Mouse amniotic fluid proteins at embryonic day 17 compared with day 15

Amniotic fluid was collected from mouse fetuses at embryonic days 15 and 17. By day 17 the fetal epidermis is forming its barrier and cornified layers, and the fetus swallows and makes breathing movements, so secretions of the airway and glands can reach the fluid. The study asked how the keratinocyte-differentiating activity of amniotic fluid depends on fetal stage.

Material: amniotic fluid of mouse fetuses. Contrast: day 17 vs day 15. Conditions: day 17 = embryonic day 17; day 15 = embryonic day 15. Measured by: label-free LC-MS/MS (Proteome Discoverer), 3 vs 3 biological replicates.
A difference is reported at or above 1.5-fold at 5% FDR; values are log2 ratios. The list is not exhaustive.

Of 379 proteins tested, 72 were higher and 60 lower in “day 17” than in “day 15”.

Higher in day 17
gene	log2 ratio	consistent replicates
A2ml1	+8.1	3/3
Muc19	+7.7	3/3
Hspb1	+6.7	3/3
Bpifb9a	+6.6	3/3
S100a6	+6.0	3/3
Serpina1c	+5.7	3/3
Anxa1	+5.4	3/3
Hp	+4.8	3/3
Bpifb1	+4.4	2/2
Pgd	+4.2	2/2
H2bc7	+4.0	3/3
P22752	+3.9	2/2
Hrg	+3.5	2/2
Ppl	+3.5	3/3
Tff3	+3.5	3/3
Hsp90aa1	+3.3	3/3
Islr	+3.2	2/2
Lamb3	+3.1	2/2
Fetub	+2.9	3/3
H4c1	+2.7	3/3
Ecm1	+2.6	3/3
Clic1	+2.6	2/2
Rack1	+2.5	2/2
Pgk1	+2.5	2/2
Fabp5	+2.5	2/2
Sfn	+2.5	2/2
Scgb1a1	+2.4	3/3
Prdx1	+2.4	2/2
H1-2	+2.4	3/3
Col6a2	+2.3	3/3
Lgals1	+2.3	2/2
Calr	+2.2	2/2
Gdi2	+2.2	2/2
Ahsg	+2.1	3/3
Cfp	+2.0	2/2
Ywhaz	+2.0	3/3
Msln	+2.0	3/3
Ezr	+1.9	2/2
Hpx	+1.9	2/2
Pgam1	+1.8	3/3
Serpina1d	+1.8	3/3
Actc1	+1.7	2/2
Eef2	+1.7	2/2
Hsp90ab1	+1.6	3/3
Akr1a1	+1.6	2/2
Pebp1	+1.5	3/3
B2m	+1.5	3/3
Pzp	+1.5	3/3
P4hb	+1.4	2/2
Fcn1	+1.4	2/2
Lox	+1.4	2/2
Alb	+1.4	3/3
Cd5l	+1.4	3/3
Actb	+1.3	3/3
Cfh	+1.3	3/3
Clec11a	+1.3	3/3
Serpina1b	+1.3	3/3
Amy2a5	+1.2	3/3
Aldoa	+1.2	2/2
Htra1	+1.2	3/3
Serpinc1	+1.1	3/3
Itih2	+1.0	3/3
Clu	+1.0	3/3
Afm	+0.9	2/2
Gc	+0.7	3/3

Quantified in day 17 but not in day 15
gene	replicates detected
Bpifa2	3/3
Psca	3/3
Lypd5	3/3
Ctsc	3/3
Pglyrp1	3/3
Eef1b	3/3
H1-4	3/3

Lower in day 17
gene name	log2 ratio	consistent replicates
Pcsk9	-4.6	2/2
Gpc4	-4.6	2/2
Tac3	-4.4	2/2
Mdk	-4.1	2/2
Apob	-3.5	3/3
Csf1	-3.4	2/2
Ext2	-3.3	2/2
Gpc3	-3.2	2/2
Atp6ap1	-3.0	2/2
Tnc	-2.8	3/3
Col12a1	-2.8	3/3
Cdh11	-2.8	2/2
Hbb-bh1	-2.8	2/2
Ywhah	-2.8	2/2
Ptk7	-2.7	3/3
Igf2	-2.6	3/3
Epha4	-2.6	3/3
Nell2	-2.6	3/3
Ptprg	-2.5	2/2
Apoe	-2.4	3/3
Pcdh12	-2.4	2/2
Col11a1	-2.4	3/3
Cd93	-2.3	2/2
Plod1	-2.3	2/2
Cdh3	-2.3	2/2
Idh1	-2.2	2/2
Tagln	-2.2	2/2
Mrc2	-2.2	2/2
Hbz	-2.1	2/2
Heph	-2.1	2/2
Mstn	-2.1	2/2
Mbl2	-1.9	2/2
Cdh15	-1.8	2/2
Prnp	-1.8	2/2
Gpc1	-1.8	2/2
Coch	-1.8	2/2
Pros1	-1.6	2/2
Ctbs	-1.6	2/2
P03987	-1.6	3/3
Gnas	-1.6	2/2
Tgfbr3	-1.6	2/2
Ephb4	-1.6	2/2
Neo1	-1.6	2/2
Pltp	-1.5	3/3
Man1a1	-1.5	2/2
Hbb-y	-1.5	3/3
Tgfbi	-1.4	2/2
Ighg2b	-1.4	3/3
App	-1.3	2/2
Vcan	-1.3	2/2
Thbs4	-1.3	2/2
Fgg	-1.3	3/3
Fbln5	-1.2	2/2
Cdh2	-1.1	3/3
Igfbp4	-1.0	3/3
Col5a1	-1.0	3/3
Habp2	-1.0	2/2
Dag1	-0.9	3/3
Cdh5	-0.9	3/3
Ctsb	-0.8	3/3

Proteins of stratified epithelia and barrier formation rise, such as alpha-2-macroglobulin-like protein 1, periplakin, 14-3-3 sigma, laminin beta-3 and Fabp5, together with airway and gland secretions such as Muc19, vomeromodulin, Bpifb1, uteroglobin and trefoil factor 3. Histones and abundant intracellular proteins (Hsp90, Eef2, Pgk1, peroxiredoxin-1) also increase, probably from cells shed into the fluid. Glypicans, Igf2, midkine, Pcsk9 and apolipoprotein B fall; the day-17 replicates agree less closely with each other than the day-15 ones.